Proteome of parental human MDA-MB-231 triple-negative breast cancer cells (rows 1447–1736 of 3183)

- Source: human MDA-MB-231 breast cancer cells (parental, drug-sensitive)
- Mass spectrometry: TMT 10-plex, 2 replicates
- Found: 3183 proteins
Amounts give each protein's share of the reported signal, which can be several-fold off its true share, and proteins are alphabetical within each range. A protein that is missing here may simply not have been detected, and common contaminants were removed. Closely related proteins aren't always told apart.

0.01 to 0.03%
- ABCC1 Multidrug resistance-associated protein 1
- ABHD16A Phosphatidylserine lipase ABHD16A
- ACBD3 Golgi resident protein GCP60
- ACBD6 Acyl-CoA-binding domain-containing protein 6
- ACLY ATP-citrate synthase
- ACSF2 Medium-chain acyl-CoA ligase ACSF2, mitochondrial
- ACTR2 Actin-related protein 2
- ADGRG6 Adhesion G-protein coupled receptor G6
- AFDN Afadin
- AGO2 Protein argonaute-2
- AKAP1 A-kinase anchor protein 1, mitochondrial
- ALDH1A3 Retinaldehyde dehydrogenase 3
- ALDH7A1 Alpha-aminoadipic semialdehyde dehydrogenase
- ALG2 Alpha-1,3/1,6-mannosyltransferase ALG2
- ANKRD1 Ankyrin repeat domain-containing protein 1
- ANKRD11 Ankyrin repeat domain-containing protein 11
- ARFGAP1 ADP-ribosylation factor GTPase-activating protein 1
- ARFGAP2 ADP-ribosylation factor GTPase-activating protein 2
- ARHGAP29 Rho GTPase-activating protein 29
- ARHGEF11 Rho guanine nucleotide exchange factor 11
- ARID1A AT-rich interactive domain-containing protein 1A
- ARL6IP1 ADP-ribosylation factor-like protein 6-interacting protein 1
- ARRB1 Beta-arrestin-1
- ATAD1 Outer mitochondrial transmembrane helix translocase
- ATAD3B ATPase family AAA domain-containing protein 3B
- ATP5F1B ATP synthase F(1) complex subunit beta, mitochondrial
- ATXN2 Ataxin-2
- BORCS5 BLOC-1-related complex subunit 5
- BRD3 Bromodomain-containing protein 3
- BTAF1 TATA-binding protein-associated factor 172
- BUB1B Mitotic checkpoint serine/threonine-protein kinase BUB1 beta
- C3orf38 Uncharacterized protein C3orf38
- CCDC25 Coiled-coil domain-containing protein 25
- CCN1 CCN family member 1
- CCNB1 G2/mitotic-specific cyclin-B1
- CDC37 Hsp90 co-chaperone Cdc37
- CDC42EP4 Cdc42 effector protein 4
- CDCP1 CUB domain-containing protein 1
- CDK12 Cyclin-dependent kinase 12
- CDK5RAP3 CDK5 regulatory subunit-associated protein 3
- CDV3 Protein CDV3 homolog
- CEP43 Centrosomal protein 43
- CEP85 Centrosomal protein of 85 kDa
- CFAP36 Cilia- and flagella-associated protein 36
- CHAMP1 Chromosome alignment-maintaining phosphoprotein 1
- CHLSN Protein cholesin
- CNOT9 CCR4-NOT transcription complex subunit 9
- COG8 Conserved oligomeric Golgi complex subunit 8
- COPS4 COP9 signalosome complex subunit 4
- COPS7B COP9 signalosome complex subunit 7b
- COX7A2L Cytochrome c oxidase subunit 7A2-like, mitochondrial
- CPD Carboxypeptidase D
- CREBBP CREB-binding protein
- CRIM1 Cysteine-rich motor neuron 1 protein
- CRLF3 Cytokine receptor-like factor 3
- CSRP2 Cysteine and glycine-rich protein 2
- CTNND1 Catenin delta-1
- CTR9 RNA polymerase-associated protein CTR9 homolog
- CTSZ Cathepsin Z
- CUL3 Cullin-3
- CYB5R3 NADH-cytochrome b5 reductase 3
- CZIB CXXC motif containing zinc binding protein
- DCTN4 Dynactin subunit 4
- DDX1 ATP-dependent RNA helicase DDX1
- DDX5 Probable ATP-dependent RNA helicase DDX5
- DHRS7 Dehydrogenase/reductase SDR family member 7
- DIMT1 Dimethyladenosine transferase
- DLG3 Disks large homolog 3
- DOCK7 Dedicator of cytokinesis protein 7
- DOCK9 Dedicator of cytokinesis protein 9
- DPM3 Dolichol-phosphate mannosyltransferase subunit 3
- DYNC1LI1 Cytoplasmic dynein 1 light intermediate chain 1
- DYNC1LI2 Cytoplasmic dynein 1 light intermediate chain 2
- EIF2A Eukaryotic translation initiation factor 2A
- EIF2B5 Translation initiation factor eIF2B subunit epsilon
- ELOC Elongin-C
- EMC10 ER membrane protein complex subunit 10
- EPS15 Epidermal growth factor receptor substrate 15
- ERC1 ELKS/Rab6-interacting/CAST family member 1
- ERLIN1 Erlin-1
- ETFA Electron transfer flavoprotein subunit alpha, mitochondrial
- EVPL Envoplakin
- EXOSC9 Exosome complex component RRP45
- F2RL1 Proteinase-activated receptor 2
- F3 Tissue factor
- FAM136A Protein FAM136A
- FAM76B Protein FAM76B
- FARSB Phenylalanine--tRNA ligase beta subunit
- FMNL1 Formin-like protein 1
- FRYL Protein furry homolog-like
- FTSJ1 tRNA (cytidine(32)/guanosine(34)-2'-O)-methyltransferase
- GABARAPL2 Gamma-aminobutyric acid receptor-associated protein-like 2
- GHITM Growth hormone-inducible transmembrane protein
- GLRX3 Glutaredoxin-3
- GLYR1 Cytokine-like nuclear factor N-PAC
- GMDS GDP-mannose 4,6 dehydratase
- GMPR GMP reductase 1
- GNL3L Guanine nucleotide-binding protein-like 3-like protein
- GOLGA3 Golgin subfamily A member 3
- GOLM2 Protein GOLM2
- GPALPP1 GPALPP motifs-containing protein 1
- GRSF1 G-rich sequence factor 1
- GSR Glutathione reductase, mitochondrial
- GZF1 GDNF-inducible zinc finger protein 1
- H1-2 Histone H1.2
- HINT2 Adenosine 5'-monophosphoramidase HINT2
- HMGA1 High mobility group protein HMG-I/HMG-Y
- HMGN4 High mobility group nucleosome-binding domain-containing protein 4
- HNRNPA0 Heterogeneous nuclear ribonucleoprotein A0
- HNRNPAB Heterogeneous nuclear ribonucleoprotein A/B
- HNRNPLL Heterogeneous nuclear ribonucleoprotein L-like
- HOOK2 Protein Hook homolog 2
- IDE Insulin-degrading enzyme
- IDH3A Isocitrate dehydrogenase [NAD] subunit alpha, mitochondrial
- ILK Scaffold protein ILK
- IMPDH1 Inosine-5'-monophosphate dehydrogenase 1
- IRF2BP1 Interferon regulatory factor 2-binding protein 1
- ITGAV Integrin alpha-V
- ITGB4 Integrin beta-4
- JMJD6 Bifunctional arginine demethylase and lysyl-hydroxylase JMJD6
- KARS1 Lysine--tRNA ligase
- LDLR Low-density lipoprotein receptor
- LENG1 Leukocyte receptor cluster member 1
- LIG1 DNA ligase 1
- LLGL1 Lethal(2) giant larvae protein homolog 1
- LSM14B Protein LSM14 homolog B
- MAN2B1 Lysosomal alpha-mannosidase
- MAP1S Microtubule-associated protein 1S
- MAX Protein max
- MESD LRP chaperone MESD
- MIS18BP1 Mis18-binding protein 1
- MISP Mitotic interactor and substrate of PLK1
- MLLT1 Protein ENL
- MPHOSPH6 M-phase phosphoprotein 6
- MPI Mannose-6-phosphate isomerase
- MPRIP Myosin phosphatase Rho-interacting protein
- MRM1 rRNA methyltransferase 1, mitochondrial
- MRM3 rRNA methyltransferase 3, mitochondrial
- MRPL15 Large ribosomal subunit protein uL15m
- MRPL17 Large ribosomal subunit protein bL17m
- MRPL40 Large ribosomal subunit protein mL40
- MSH2 DNA mismatch repair protein Msh2
- MSH6 DNA mismatch repair protein Msh6
- MTRR Methionine synthase reductase
- MYO1C Unconventional myosin-Ic
- NAA25 N-alpha-acetyltransferase 25, NatB auxiliary subunit
- NAXD ATP-dependent (S)-NAD(P)H-hydrate dehydratase
- NCAPD3 Condensin-2 complex subunit D3
- NCOA3 Nuclear receptor coactivator 3
- NDUFA7 NADH dehydrogenase [ubiquinone] 1 alpha subcomplex subunit 7
- NDUFC2 NADH dehydrogenase [ubiquinone] 1 subunit C2
- NDUFV1 NADH dehydrogenase [ubiquinone] flavoprotein 1, mitochondrial
- NECAP1 Adaptin ear-binding coat-associated protein 1
- NEDD4 E3 ubiquitin-protein ligase NEDD4
- NEK9 Serine/threonine-protein kinase Nek9
- NIPBL Nipped-B-like protein
- NKIRAS2 NF-kappa-B inhibitor-interacting Ras-like protein 2
- NLE1 Notchless protein homolog 1
- NMT2 Glycylpeptide N-tetradecanoyltransferase 2
- NOC2L Nucleolar complex protein 2 homolog
- NOMO1 BOS complex subunit NOMO1
- NRP1 Neuropilin-1
- NSMCE1 Non-structural maintenance of chromosomes element 1 homolog
- NUB1 NEDD8 ultimate buster 1
- NUP107 Nuclear pore complex protein Nup107
- NUP205 Nuclear pore complex protein Nup205
- NUP98 Nuclear pore complex protein Nup98-Nup96
- OS9 Protein OS-9
- OSBP Oxysterol-binding protein 1
- OSGEP tRNA N6-adenosine threonylcarbamoyltransferase
- P3H1 Prolyl 3-hydroxylase 1
- PACSIN2 Protein kinase C and casein kinase substrate in neurons protein 2
- PAG1 Phosphoprotein associated with glycosphingolipid-enriched microdomains 1
- PANK4 4'-phosphopantetheine phosphatase
- PARG Poly(ADP-ribose) glycohydrolase
- PCF11 Pre-mRNA cleavage complex 2 protein Pcf11
- PDHX Pyruvate dehydrogenase protein X component, mitochondrial
- PDS5B Sister chromatid cohesion protein PDS5 homolog B
- PDXK Pyridoxal kinase
- PFDN4 Prefoldin subunit 4
- PHF6 PHD finger protein 6
- PHLDB2 Pleckstrin homology-like domain family B member 2
- PLEKHB2 Pleckstrin homology domain-containing family B member 2
- PMF1 Polyamine-modulated factor 1
- PNN Pinin
- PPAT Amidophosphoribosyltransferase
- PPFIA1 Liprin-alpha-1
- PPP1R21 Protein phosphatase 1 regulatory subunit 21
- PPP1R7 Protein phosphatase 1 regulatory subunit 7
- PPP4R3A Serine/threonine-protein phosphatase 4 regulatory subunit 3A
- PRKAR2A cAMP-dependent protein kinase type II-alpha regulatory subunit
- PRRC1 Protein PRRC1
- PSMB2 Proteasome subunit beta type-2
- PTK2 Focal adhesion kinase 1
- PTPN12 Tyrosine-protein phosphatase non-receptor type 12
- PTRH2 Peptidyl-tRNA hydrolase 2, mitochondrial
- PYCARD Apoptosis-associated speck-like protein containing a CARD
- QARS1 Glutamine--tRNA ligase
- QKI KH domain-containing RNA-binding protein QKI
- RAB11FIP5 Rab11 family-interacting protein 5
- RAB18 Ras-related protein Rab-18
- RAB35 Ras-related protein Rab-35
- RAB3GAP2 Rab3 GTPase-activating protein non-catalytic subunit
- RABEP1 Rab GTPase-binding effector protein 1
- RAD23A UV excision repair protein RAD23 homolog A
- RAD54L2 Helicase ARIP4
- RALB Ras-related protein Ral-B
- RAN GTP-binding nuclear protein Ran
- RBM15 RNA-binding protein 15
- RBM25 RNA-binding protein 25
- RBM42 RNA-binding protein 42
- RECQL ATP-dependent DNA helicase Q1
- RPL21 Large ribosomal subunit protein eL21
- RPL7 Large ribosomal subunit protein uL30
- RPP40 Ribonuclease P protein subunit p40
- RPRD2 Regulation of nuclear pre-mRNA domain-containing protein 2
- RPS6KA1 Ribosomal protein S6 kinase alpha-1
- RRM2B Ribonucleoside-diphosphate reductase subunit M2 B
- RRP12 RRP12-like protein
- RXRB Retinoic acid receptor RXR-beta
- S100A11 Protein S100-A11
- SAP30BP SAP30-binding protein
- SDSL Serine dehydratase-like
- SEC16A Protein transport protein Sec16A
- SEC24D Protein transport protein Sec24D
- SEMA7A Semaphorin-7A
- SHOC2 Leucine-rich repeat protein SHOC-2
- SLC25A24 Mitochondrial adenyl nucleotide antiporter SLC25A24
- SLC30A9 Proton-coupled zinc antiporter SLC30A9, mitochondrial
- SMG8 Nonsense-mediated mRNA decay factor SMG8
- SMS Spermine synthase
- SNX2 Sorting nexin-2
- SPAG1 Sperm-associated antigen 1
- SPAG7 Sperm-associated antigen 7
- SPRYD7 SPRY domain-containing protein 7
- SPTLC1 Serine palmitoyltransferase 1
- SRPRA Signal recognition particle receptor subunit alpha
- SSR4 Translocon-associated protein subunit delta
- STAMBP STAM-binding protein
- STAU1 Double-stranded RNA-binding protein Staufen homolog 1
- STK39 STE20/SPS1-related proline-alanine-rich protein kinase
- STRN3 Striatin-3
- TBC1D10B TBC1 domain family member 10B
- TBCD Tubulin-specific chaperone D
- TENM3 Teneurin-3
- TERF2 Telomeric repeat-binding factor 2
- TEX264 Testis-expressed protein 264
- TFE3 Transcription factor E3
- TGFBR2 TGF-beta receptor type-2
- THBD Thrombomodulin
- TIPIN TIMELESS-interacting protein
- TJP2 Tight junction protein 2
- TMEM30A Cell cycle control protein 50A
- TMUB2 Transmembrane and ubiquitin-like domain-containing protein 2
- TNFRSF10D Tumor necrosis factor receptor superfamily member 10D
- TNPO1 Transportin-1
- TNPO3 Transportin-3
- TP53RK EKC/KEOPS complex subunit TP53RK
- TRAPPC11 Trafficking protein particle complex subunit 11
- TRIM24 Transcription intermediary factor 1-alpha
- TRIM28 Transcription intermediary factor 1-beta
- TRIR Telomerase RNA component interacting RNase
- TSC22D2 TSC22 domain family protein 2
- TSPAN4 Tetraspanin-4
- TTC38 Tetratricopeptide repeat protein 38
- U2AF2 Splicing factor U2AF 65 kDa subunit
- U2SURP U2 snRNP-associated SURP motif-containing protein
- UBA3 NEDD8-activating enzyme E1 catalytic subunit
- UBE2V1 Ubiquitin-conjugating enzyme E2 variant 1
- UBR7 Putative E3 ubiquitin-protein ligase UBR7
- UQCRQ Cytochrome b-c1 complex subunit 8
- URGCP Up-regulator of cell proliferation
- URI1 Unconventional prefoldin RPB5 interactor 1
- USE1 Vesicle transport protein USE1
- USP19 Ubiquitin carboxyl-terminal hydrolase 19
- UTP18 U3 small nucleolar RNA-associated protein 18 homolog
- UTP25 U3 small nucleolar RNA-associated protein 25 homolog
- VAPB Vesicle-associated membrane protein-associated protein B/C
- VPS29 Vacuolar protein sorting-associated protein 29
- VPS33B Vacuolar protein sorting-associated protein 33B
- VPS35 Vacuolar protein sorting-associated protein 35
- WAC WW domain-containing adapter protein with coiled-coil
- WDR41 WD repeat-containing protein 41
- XPC DNA repair protein complementing XP-C cells
- XPO6 Exportin-6
- YY1 Transcriptional repressor protein YY1
- ZFPL1 Zinc finger protein-like 1
- ZNF225 Zinc finger protein 225
- ZNF721 Zinc finger protein 721
- ZNHIT2 Zinc finger HIT domain-containing protein 2